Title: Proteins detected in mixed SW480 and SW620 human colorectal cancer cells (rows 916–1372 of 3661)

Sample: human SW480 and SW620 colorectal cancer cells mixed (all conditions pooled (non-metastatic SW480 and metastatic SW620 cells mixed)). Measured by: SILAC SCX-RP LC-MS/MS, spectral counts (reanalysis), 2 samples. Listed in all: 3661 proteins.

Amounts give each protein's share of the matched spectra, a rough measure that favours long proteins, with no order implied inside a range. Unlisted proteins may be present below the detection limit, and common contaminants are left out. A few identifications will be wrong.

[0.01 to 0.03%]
sn-1-specific diacylglycerol lipase ABHD11 (ABHD11)
Actin-binding LIM protein 1 (ABLIM1)
3-ketoacyl-CoA thiolase, peroxisomal (ACAA1)
3-ketoacyl-CoA thiolase, mitochondrial (ACAA2)
Medium-chain specific acyl-CoA dehydrogenase, mitochondrial (ACADM)
Cytosolic acyl coenzyme A thioester hydrolase (ACOT7)
Acyl-coenzyme A thioesterase 9, mitochondrial (ACOT9)
Low molecular weight phosphotyrosine protein phosphatase (ACP1)
Acetyl-coenzyme A synthetase, cytoplasmic (ACSS2)
Actin-like protein 6A (ACTL6A)
Acireductone dioxygenase (ADI1)
Proteasomal ubiquitin receptor ADRM1 (ADRM1)
Actin filament-associated protein 1-like 2 (AFAP1L2)
Glycogen debranching enzyme (AGL)
Protein ELYS (AHCTF1)
Activator of 90 kDa heat shock protein ATPase homolog 1 (AHSA1)
AH receptor-interacting protein (AIP)
Adenylate kinase 4, mitochondrial (AK4)
A-kinase anchor protein 1, mitochondrial (AKAP1)
Aldo-keto reductase family 1 member A1 (AKR1A1)
Aflatoxin B1 aldehyde reductase member 2 (AKR7A2)
Ankyrin repeat and KH domain-containing protein 1 (ANKHD1)
Anillin (ANLN)
Acidic leucine-rich nuclear phosphoprotein 32 family member B (ANP32B)
Annexin A7 (ANXA7)
AP-1 complex subunit gamma-1 (AP1G1)
AP-2 complex subunit alpha-2 (AP2A2)
AP-2 complex subunit mu (AP2M1)
AP-3 complex subunit beta-1 (AP3B1)
DCC-interacting protein 13-alpha (APPL1)
RNA helicase aquarius (AQR)
ADP-ribosylation factor 1 (ARF1)
ADP-ribosylation factor GTPase-activating protein 1 (ARFGAP1)
Rho guanine nucleotide exchange factor 1 (ARHGEF1)
ADP-ribosylation factor-like protein 8B (ARL8B)
Actin-related protein 2/3 complex subunit 1A (ARPC1A)
Actin-related protein 2/3 complex subunit 2 (ARPC2)
Aspartyl/asparaginyl beta-hydroxylase (ASPH)
Copper transport protein ATOX1 (ATOX1)
Sodium/potassium-transporting ATPase subunit beta-3 (ATP1B3)
ATP synthase F(1) complex subunit gamma, mitochondrial (ATP5F1C)
ATP synthase peripheral stalk subunit d, mitochondrial (ATP5PD)
ATP synthase peripheral stalk subunit OSCP, mitochondrial (ATP5PO)
V-type proton ATPase subunit G 1 (ATP6V1G1)
Ataxin-2-like protein (ATXN2L)
BAG family molecular chaperone regulator 5 (BAG5)
Large proline-rich protein BAG6 (BAG6)
Apoptosis regulator BAX (BAX)
Myc box-dependent-interacting protein 1 (BIN1)
Ribosome biogenesis protein BMS1 homolog (BMS1)
BolA-like protein 2 (BOLA2)
Ribosome biogenesis protein BOP1 (BOP1)
3'(2'),5'-bisphosphate nucleotidase 1 (BPNT1)
Bystin (BYSL)
Complement component 1 Q subcomponent-binding protein, mitochondrial (C1QBP)
Calcium/calmodulin-dependent protein kinase type II subunit delta (CAMK2D)
Macrophage-capping protein (CAPG)
Calpain small subunit 1 (CAPNS1)
Caprin-1 (CAPRIN1)
Coiled-coil domain-containing protein 124 (CCDC124)
Coiled-coil domain-containing protein 86 (CCDC86)
Cyclin-dependent kinase 6 (CDK6)
CCAAT/enhancer-binding protein zeta (CEBPZ)
CUGBP Elav-like family member 1 (CELF1)
Charged multivesicular body protein 4b (CHMP4B)
Anamorsin (CIAPIN1)
Cold-inducible RNA-binding protein (CIRBP)
Chloride intracellular channel protein 4 (CLIC4)
CAP-Gly domain-containing linker protein 2 (CLIP2)
Clathrin light chain A (CLTA)
UMP-CMP kinase (CMPK1)
Cytosolic non-specific dipeptidase (CNDP2)
2',3'-cyclic-nucleotide 3'-phosphodiesterase (CNP)
Protein canopy homolog 2 (CNPY2)
Coatomer subunit gamma-2 (COPG2)
COP9 signalosome complex subunit 2 (COPS2)
COP9 signalosome complex subunit 4 (COPS4)
COP9 signalosome complex subunit 6 (COPS6)
Coatomer subunit zeta-1 (COPZ1)
Coronin-1B (CORO1B)
Coactosin-like protein (COTL1)
Cytochrome c oxidase subunit 4 isoform 1, mitochondrial (COX4I1)
Cleavage and polyadenylation specificity factor subunit 6 (CPSF6)
Carnitine O-palmitoyltransferase 1, liver isoform (CPT1A)
Adapter molecule crk (CRK)
Crooked neck-like protein 1 (CRNKL1)
Quinone oxidoreductase (CRYZ)
Cleavage stimulation factor subunit 2 (CSTF2)
Cleavage stimulation factor subunit 3 (CSTF3)
Transcriptional repressor CTCF (CTCF)
Beta-catenin-like protein 1 (CTNNBL1)
CTP synthase 2 (CTPS2)
Dipeptidyl peptidase 1 (CTSC)
Cullin-3 (CUL3)
Cytochrome b5 type B (CYB5B)
Cytoplasmic FMR1-interacting protein 1 (CYFIP1)
CYFIP-related Rac1 interactor B (CYRIB)
m7GpppX diphosphatase (DCPS)
ATP-dependent RNA helicase DDX24 (DDX24)
ATP-dependent RNA helicase DDX39A (DDX39A)
Probable ATP-dependent RNA helicase DDX41 (DDX41)
ATP-dependent RNA helicase DDX42 (DDX42)
Probable ATP-dependent RNA helicase DDX47 (DDX47)
ATP-dependent RNA helicase DDX50 (DDX50)
Probable ATP-dependent RNA helicase DDX52 (DDX52)
ATP-dependent RNA helicase DDX54 (DDX54)
Density-regulated protein (DENR)
DNA fragmentation factor subunit alpha (DFFA)
Pre-mRNA-splicing factor ATP-dependent RNA helicase DHX16 (DHX16)
ATP-dependent RNA helicase DHX29 (DHX29)
ATP-dependent RNA helicase DHX30 (DHX30)
Pre-mRNA-splicing factor ATP-dependent RNA helicase PRP16 (DHX38)
Diablo IAP-binding mitochondrial protein (DIABLO)
Protein diaphanous homolog 2 (DIAPH2)
Death-inducer obliterator 1 (DIDO1)
Dihydrolipoyllysine-residue acetyltransferase component of pyruvate dehydrogenase complex, mitochondrial (DLAT)
DnaJ homolog subfamily A member 2 (DNAJA2)
DnaJ homolog subfamily B member 11 (DNAJB11)
DnaJ homolog subfamily C member 13 (DNAJC13)
DNA (cytosine-5)-methyltransferase 1 (DNMT1)
Deoxynucleotidyltransferase terminal-interacting protein 2 (DNTTIP2)
Dedicator of cytokinesis protein 9 (DOCK9)
Dihydropyrimidinase-related protein 3 (DPYSL3)
Developmentally-regulated GTP-binding protein 2 (DRG2)
Desmoglein-2 (DSG2)
Cytoplasmic dynein 1 light intermediate chain 2 (DYNC1LI2)
Probable rRNA-processing protein EBP2 (EBNA1BP2)
Delta(3,5)-Delta(2,4)-dienoyl-CoA isomerase, mitochondrial (ECH1)
Enoyl-CoA hydratase, mitochondrial (ECHS1)
Enoyl-CoA delta isomerase 2 (ECI2)
Proteasome adapter and scaffold protein ECM29 (ECPAS)
Endothelial differentiation-related factor 1 (EDF1)
Elongation factor 1-beta (EEF1B2)
Interferon-induced, double-stranded RNA-activated protein kinase (EIF2AK2)
Translation initiation factor eIF2B subunit delta (EIF2B4)
Eukaryotic translation initiation factor 3 subunit E (EIF3E)
Eukaryotic translation initiation factor 3 subunit F (EIF3F)
Elongin-B (ELOB)
Elongator complex protein 1 (ELP1)
Emerin (EMD)
Protein 4.1 (EPB41)
Epidermal growth factor receptor kinase substrate 8-like protein 2 (EPS8L2)
Erlin-1 (ERLIN1)
Endoplasmic reticulum resident protein 44 (ERP44)
RNA-binding protein EWS (EWSR1)
Exocyst complex component 7 (EXOC7)
FAS-associated factor 1 (FAF1)
FAS-associated factor 2 (FAF2)
Protein FAM136A (FAM136A)
Phenylalanine--tRNA ligase alpha subunit (FARSA)
Phenylalanine--tRNA ligase beta subunit (FARSB)
Fermitin family homolog 1 (FERMT1)
Four and a half LIM domains protein 2 (FHL2)
Pre-mRNA 3'-end-processing factor FIP1 (FIP1L1)
Flotillin-1 (FLOT1)
RNA-binding protein FXR1 (FXR1)
RNA-binding protein FXR2 (FXR2)
Galactokinase (GALK1)
1,4-alpha-glucan-branching enzyme (GBE1)
Glutamate--cysteine ligase catalytic subunit (GCLC)
ATPase GET3 (GET3)
Gamma-glutamylcyclotransferase (GGCT)
GRB10-interacting GYF protein 2 (GIGYF2)
Glutamine synthetase (GLUL)
Golgi reassembly-stacking protein 2 (GORASP2)
Aspartate aminotransferase, mitochondrial (GOT2)
COP9 signalosome complex subunit 1 (GPS1)
Growth factor receptor-bound protein 2 (GRB2)
GrpE protein homolog 1, mitochondrial (GRPEL1)
Glutathione S-transferase kappa 1 (GSTK1)
General transcription factor 3C polypeptide 1 (GTF3C1)
Histone H2A type 1-D (H2AC7)
Hydroxyacyl-coenzyme A dehydrogenase, mitochondrial (HADH)
Huntingtin-interacting protein 1 (HIP1)
HLA class I histocompatibility antigen, A alpha chain (HLA-A)
Non-histone chromosomal protein HMG-14 (HMGN1)
Heterogeneous nuclear ribonucleoprotein L-like (HNRNPLL)
4-hydroxyphenylpyruvate dioxygenase-like protein (HPDL)
Peroxisomal multifunctional enzyme type 2 (HSD17B4)
Hydroxysteroid dehydrogenase-like protein 2 (HSDL2)
Heat shock 70 kDa protein 4L (HSPA4L)
Hsp70-binding protein 1 (HSPBP1)
17S U2 SnRNP complex component HTATSF1 (HTATSF1)
Isocitrate dehydrogenase [NADP], mitochondrial (IDH2)
Isocitrate dehydrogenase [NAD] subunit alpha, mitochondrial (IDH3A)
Isocitrate dehydrogenase [NAD] subunit beta, mitochondrial (IDH3B)
Immunoglobulin-binding protein 1 (IGBP1)
Protein Red (IK)
Inosine-5'-monophosphate dehydrogenase 1 (IMPDH1)
Importin-7 (IPO7)
Importin-9 (IPO9)
Inosine triphosphate pyrophosphatase (ITPA)
Jupiter microtubule associated homolog 1 (JPT1)
Junction plakoglobin (JUP)
Lysine-specific demethylase 3B (KDM3B)
Kinesin-like protein KIF11 (KIF11)
GTPase KRas (KRAS)
Lysosome-associated membrane glycoprotein 1 (LAMP1)
Delta(14)-sterol reductase LBR (LBR)
DNA ligase 1 (LIG1)
Protein ERGIC-53 (LMAN1)
Lipolysis-stimulated lipoprotein receptor (LSR)
Lanosterol synthase (LSS)
Cell growth-regulating nucleolar protein (LYAR)
ADP-ribose glycohydrolase MACROD1 (MACROD1)
Core histone macro-H2A.2 (MACROH2A2)
Mitogen-activated protein kinase 1 (MAPK1)
MARCKS-related protein (MARCKSL1)
Methionine adenosyltransferase 2 subunit beta (MAT2B)
MOB kinase activator 1A (MOB1A)
Mannosyl-oligosaccharide glucosidase (MOGS)
Large ribosomal subunit protein uL1m (MRPL1)
Large ribosomal subunit protein uL11m (MRPL11)
Large ribosomal subunit protein uL3m (MRPL3)
Large ribosomal subunit protein mL37 (MRPL37)
Small ribosomal subunit protein mS22 (MRPS22)
Small ribosomal subunit protein mS35 (MRPS35)
Small ribosomal subunit protein uS7m (MRPS7)
mRNA turnover protein 4 homolog (MRTO4)
Cytochrome c oxidase subunit 2 (MT-CO2)
Serine/threonine-protein kinase mTOR (MTOR)
Myeloid-derived growth factor (MYDGF)
MYG1 exonuclease (MYG1)
Unconventional myosin-Ib (MYO1B)
Nucleosome assembly protein 1-like 1 (NAP1L1)
Condensin complex subunit 3 (NCAPG)
Condensin complex subunit 2 (NCAPH)
Neutral cholesterol ester hydrolase 1 (NCEH1)
BOS complex subunit NCLN (NCLN)
NADH dehydrogenase [ubiquinone] 1 alpha subcomplex assembly factor 2 (NDUFAF2)
NADH dehydrogenase [ubiquinone] iron-sulfur protein 3, mitochondrial (NDUFS3)
NADH dehydrogenase [ubiquinone] flavoprotein 1, mitochondrial (NDUFV1)
Negative elongation factor E (NELFE)
H/ACA ribonucleoprotein complex subunit 2 (NHP2)
Protein Niban 2 (NIBAN2)
MKI67 FHA domain-interacting nucleolar phosphoprotein (NIFK)
Neurolysin, mitochondrial (NLN)
Glycylpeptide N-tetradecanoyltransferase 1 (NMT1)
NAD(P) transhydrogenase, mitochondrial (NNT)
Nucleolar complex protein 3 homolog (NOC3L)
Nucleolar protein 11 (NOL11)
Nucleolar protein 6 (NOL6)
Nucleolar protein 14 (NOP14)
NPC intracellular cholesterol transporter 1 (NPC1)
Cleavage and polyadenylation specificity factor subunit 5 (NUDT21)
ADP-sugar pyrophosphatase (NUDT5)
FMR1-interacting protein NUFIP2 (NUFIP2)
Nuclear pore complex protein Nup133 (NUP133)
Nucleoporin NUP188 (NUP188)
Nuclear pore glycoprotein p62 (NUP62)
Nuclear pore complex protein Nup88 (NUP88)
Nuclear pore complex protein Nup93 (NUP93)
Nuclear RNA export factor 1 (NXF1)
Opioid growth factor receptor (OGFR)
Oxysterol-binding protein-related protein 3 (OSBPL3)
Protein kinase C and casein kinase substrate in neurons protein 2 (PACSIN2)
Platelet-activating factor acetylhydrolase IB subunit alpha2 (PAFAH1B2)
Platelet-activating factor acetylhydrolase IB subunit alpha1 (PAFAH1B3)
Paladin (PALD1)
PRKC apoptosis WT1 regulator protein (PAWR)
Pyruvate carboxylase, mitochondrial (PC)
Poly(rC)-binding protein 2 (PCBP2)
Phosphoenolpyruvate carboxykinase [GTP], mitochondrial (PCK2)
Ethanolamine-phosphate cytidylyltransferase (PCYT2)
Programmed cell death protein 5 (PDCD5)
Pyruvate dehydrogenase E1 component subunit alpha, somatic form, mitochondrial (PDHA1)
PDZ and LIM domain protein 7 (PDLIM7)
Pyridoxal-dependent decarboxylase domain-containing protein 1 (PDXDC1)
Pyridoxal kinase (PDXK)
Proline-, glutamic acid- and leucine-rich protein 1 (PELP1)
Pescadillo homolog (PES1)
Prefoldin subunit 2 (PFDN2)
Prefoldin subunit 6 (PFDN6)
ATP-dependent 6-phosphofructokinase, liver type (PFKL)
Serine/threonine-protein phosphatase PGAM5, mitochondrial (PGAM5)
Phosphopentomutase (PGM2)
PH-interacting protein (PHIP)
Phosphatidylinositol-binding clathrin assembly protein (PICALM)
Peptidyl-prolyl cis-trans isomerase NIMA-interacting 1 (PIN1)
Phosphatidylinositol transfer protein beta isoform (PITPNB)
Serine/threonine-protein kinase N1 (PKN1)
Plakophilin-2 (PKP2)
Phospholipase A-2-activating protein (PLAA)
Perilipin-3 (PLIN3)
Mitochondrial-processing peptidase subunit alpha (PMPCA)
Mitochondrial-processing peptidase subunit beta (PMPCB)
DNA polymerase alpha catalytic subunit (POLA1)
DNA polymerase delta catalytic subunit (POLD1)
Polymerase delta-interacting protein 3 (POLDIP3)
Amidophosphoribosyltransferase (PPAT)
Peptidyl-prolyl cis-trans isomerase D (PPID)
Peptidyl-prolyl cis-trans isomerase-like 4 (PPIL4)
Protein phosphatase methylesterase 1 (PPME1)
Protein phosphatase 1 regulatory subunit 12A (PPP1R12A)
Protein phosphatase inhibitor 2 (PPP1R2)
Serine/threonine-protein phosphatase 2A 56 kDa regulatory subunit delta isoform (PPP2R5D)
Serine/threonine-protein phosphatase 5 (PPP5C)
Serine/threonine-protein phosphatase 6 regulatory subunit 3 (PPP6R3)
Peroxiredoxin-5, mitochondrial (PRDX5)
Prolyl endopeptidase (PREP)
cAMP-dependent protein kinase catalytic subunit alpha (PRKACA)
cAMP-dependent protein kinase type I-alpha regulatory subunit (PRKAR1A)
U4/U6 small nuclear ribonucleoprotein Prp31 (PRPF31)
Protein PRRC2A (PRRC2A)
Proteasome subunit alpha type-1 (PSMA1)
26S proteasome non-ATPase regulatory subunit 14 (PSMD14)
26S proteasome non-ATPase regulatory subunit 5 (PSMD5)
26S proteasome non-ATPase regulatory subunit 9 (PSMD9)
Proteasome inhibitor PI31 subunit (PSMF1)
Small ribosomal subunit protein mS39 (PTCD3)
Serine/threonine-protein phosphatase 2A activator (PTPA)
Tyrosine-protein phosphatase non-receptor type 1 (PTPN1)
Peptidyl-tRNA hydrolase 2, mitochondrial (PTRH2)
Partner of Y14 and mago (PYM1)
Dihydropteridine reductase (QDPR)
Ras-related protein Rab-11B (RAB11B)
Ras-related protein Rab-1A (RAB1A)
Ras-related protein Rab-21 (RAB21)
Ras-related protein Rab-2A (RAB2A)
Ras-related protein Rab-5C (RAB5C)
Ras-related protein Rab-6A (RAB6A)
Double-strand-break repair protein rad21 homolog (RAD21)
mRNA export factor RAE1 (RAE1)
Ras-related protein Ral-A (RALA)
RNA-binding protein 10 (RBM10)
RNA-binding protein 12 (RBM12)
RNA-binding protein 15 (RBM15)
RNA-binding protein 26 (RBM26)
RNA-binding protein 4 (RBM4)
Replication factor C subunit 1 (RFC1)
Replication factor C subunit 3 (RFC3)
Transforming protein RhoA (RHOA)
Rho-related GTP-binding protein RhoG (RHOG)
Telomere-associated protein RIF1 (RIF1)
E3 ubiquitin-protein ligase BRE1A (RNF20)
E3 ubiquitin-protein ligase BRE1B (RNF40)
mRNA cap guanine-N(7) methyltransferase (RNMT)
RNA polymerase II-associated protein 3 (RPAP3)
Large ribosomal subunit protein eL22 (RPL22)
Large ribosomal subunit protein uL14 (RPL23)
Regulation of nuclear pre-mRNA domain-containing protein 2 (RPRD2)
Small ribosomal subunit protein uS8 (RPS15A)
Small ribosomal subunit protein uS10 (RPS20)
U3 small nucleolar RNA-interacting protein 2 (RRP9)
Ribosome biogenesis regulatory protein homolog (RRS1)
Remodeling and spacing factor 1 (RSF1)
Replication termination factor 2 (RTF2)
Reticulon-4 (RTN4)
RUN and FYVE domain-containing protein 1 (RUFY1)
Protein S100-A11 (S100A11)
Protein S100-A4 (S100A4)
Sorting and assembly machinery component 50 homolog (SAMM50)
Small COPII coat GTPase SAR1A (SAR1A)
Protein SCAF11 (SCAF11)
Sec1 family domain-containing protein 1 (SCFD1)
Sterol carrier protein 2 (SCP2)
Syntenin-1 (SDCBP)
Signal peptidase complex catalytic subunit SEC11A (SEC11A)
SEC23-interacting protein (SEC23IP)
Translocation protein SEC63 homolog (SEC63)
Serpin B6 (SERPINB6)
Sphingosine-1-phosphate lyase 1 (SGPL1)
ADP/ATP translocase 3 (SLC25A6)
SRA stem-loop-interacting RNA-binding protein, mitochondrial (SLIRP)
STE20-like serine/threonine-protein kinase (SLK)
SAFB-like transcription modulator (SLTM)
Small acidic protein (SMAP)
Structural maintenance of chromosomes flexible hinge domain-containing protein 1 (SMCHD1)
WD40 repeat-containing protein SMU1 (SMU1)
U5 small nuclear ribonucleoprotein 40 kDa protein (SNRNP40)
U2 small nuclear ribonucleoprotein A' (SNRPA1)
U2 small nuclear ribonucleoprotein B'' (SNRPB2)
Small nuclear ribonucleoprotein Sm D2 (SNRPD2)
NHP2-like protein 1 (SNU13)
SNW domain-containing protein 1 (SNW1)
Sorting nexin-1 (SNX1)
Sorting nexin-3 (SNX3)
Protein SON (SON)
Sorbin and SH3 domain-containing protein 1 (SORBS1)
Sorbitol dehydrogenase (SORD)
Serine palmitoyltransferase 1 (SPTLC1)
Sulfide:quinone oxidoreductase, mitochondrial (SQOR)
Spermidine synthase (SRM)
Signal recognition particle 14 kDa protein (SRP14)
Signal recognition particle subunit SRP72 (SRP72)
Signal recognition particle 9 kDa protein (SRP9)
SRSF protein kinase 2 (SRPK2)
Serine/arginine-rich splicing factor 2 (SRSF2)
Spermatid perinuclear RNA-binding protein (STRBP)
Dolichyl-diphosphooligosaccharide--protein glycosyltransferase subunit STT3B (STT3B)
Succinate--CoA ligase [GDP-forming] subunit beta, mitochondrial (SUCLG2)
SURP and G-patch domain-containing protein 2 (SUGP2)
Switch-associated protein 70 (SWAP70)
Nesprin-3 (SYNE3)
TAR DNA-binding protein 43 (TARDBP)
Very-long-chain enoyl-CoA reductase (TECR)
THO complex subunit 2 (THOC2)
Thymocyte nuclear protein 1 (THYN1)
Nucleolysin TIAR (TIAL1)
Triokinase/FMN cyclase (TKFC)
Transducin-like enhancer protein 3 (TLE3)
Transmembrane 9 superfamily member 2 (TM9SF2)
Translation machinery-associated protein 7 (TMA7)
Transmembrane emp24 domain-containing protein 9 (TMED9)
Transportin-3 (TNPO3)
Cellular tumor antigen p53 (TP53)
Targeting protein for Xklp2 (TPX2)
Transformer-2 protein homolog beta (TRA2B)
Tripartite motif-containing protein 29 (TRIM29)
E3 ubiquitin-protein ligase TRIP12 (TRIP12)
Telomerase RNA component interacting RNase (TRIR)
tRNA methyltransferase 10 homolog C (TRMT10C)
CCA tRNA nucleotidyltransferase 1, mitochondrial (TRNT1)
Translin (TSN)
Pre-rRNA-processing protein TSR1 homolog (TSR1)
Tubulin beta-2A chain (TUBB2A)
Twinfilin-2 (TWF2)
Alpha-taxilin (TXLNA)
Thioredoxin domain-containing protein 12 (TXNDC12)
NEDD8-conjugating enzyme Ubc12 (UBE2M)
Ubiquitin-conjugating enzyme E2 variant 1 (UBE2V1)
Nucleolar transcription factor 1 (UBTF)
Ubiquitin recognition factor in ER-associated degradation protein 1 (UFD1)
Uridine 5'-monophosphate synthase (UMPS)
Cytochrome b-c1 complex subunit 7 (UQCRB)
Ubiquitin carboxyl-terminal hydrolase 10 (USP10)
Ubiquitin carboxyl-terminal hydrolase 47 (USP47)
U3 small nucleolar RNA-associated protein 15 homolog (UTP15)
U3 small nucleolar RNA-associated protein 18 homolog (UTP18)
Small subunit processome component 20 homolog (UTP20)
U3 small nucleolar RNA-associated protein 4 homolog (UTP4)
Synaptic vesicle membrane protein VAT-1 homolog (VAT1)
Wings apart-like protein homolog (WAPL)
WASH complex subunit 4 (WASHC4)
WD repeat-containing protein 18 (WDR18)
WD repeat-containing protein 3 (WDR3)
pre-mRNA 3' end processing protein WDR33 (WDR33)
WD repeat-containing protein 43 (WDR43)
WD repeat-containing protein 46 (WDR46)
WD repeat-containing protein 74 (WDR74)
Methylosome protein WDR77 (WDR77)
Wolframin (WFS1)
Serine/threonine-protein kinase WNK1 (WNK1)
Pre-mRNA-splicing factor SYF1 (XAB2)
Xaa-Pro aminopeptidase 1 (XPNPEP1)
Exportin-5 (XPO5)
Exportin-7 (XPO7)
Transcriptional coactivator YAP1 (YAP1)
Tyrosine--tRNA ligase, mitochondrial (YARS2)
Synaptobrevin homolog YKT6 (YKT6)
Zinc finger CCCH domain-containing protein 11A (ZC3H11A)
Zinc finger CCCH domain-containing protein 14 (ZC3H14)
CAAX prenyl protease 1 homolog (ZMPSTE24)
DBIRD complex subunit ZNF326 (ZNF326)
Zinc finger protein 638 (ZNF638)
Zinc finger protein ZPR1 (ZPR1)
Centromere/kinetochore protein zw10 homolog (ZW10)